== EH domain containing 3 (EHD3) in Sus scrofa ==

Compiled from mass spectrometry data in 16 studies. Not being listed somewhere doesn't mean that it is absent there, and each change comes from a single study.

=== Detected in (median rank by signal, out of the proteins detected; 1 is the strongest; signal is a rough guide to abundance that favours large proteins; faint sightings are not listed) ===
* cerebral cortex  rank 350 of 4600 (1 study)
* glomerulus  rank 190 of 1400 (1 study)
* caudate nucleus  rank 440 of 5100 (1 study)
* longissimus dorsi muscle  rank 500 of 5100 (1 study)
* lung lower lobe  rank 460 of 3200 (1 study)
* lung upper lobe  rank 450 of 2900 (1 study)
* pituitary gland  rank 720 of 6400 (1 study)
* lung  rank 610 of 4600 (1 study)
* blood plasma  rank 350 of 1000 (1 study)
* kidney  rank 730 of 3300 (1 study)
* pancreatic ductal organoids  rank 1400 of 8300 (1 study)
* pancreas  rank 1300 of 6900 (1 study)
* anterior pituitary cells  rank 1500 of 6400 (1 study)
* liver  rank 1100 of 3700 (2 studies, 730 to 1500)
* lung  rank 1300 of 4200 (2 studies, 1100 to 1400)
* left atrium  rank 1600 of 5200 (1 study)
* right atrium  rank 1800 of 5200 (1 study)
* left ventricle  rank 2000 of 5000 (1 study)
* right ventricle  rank 2100 of 5000 (1 study)

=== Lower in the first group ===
* 6 months vs 0 months old, large-body Lijiang pigs, in longissimus dorsi muscle of large-body Lijiang pigs: 1.5-fold (n=3)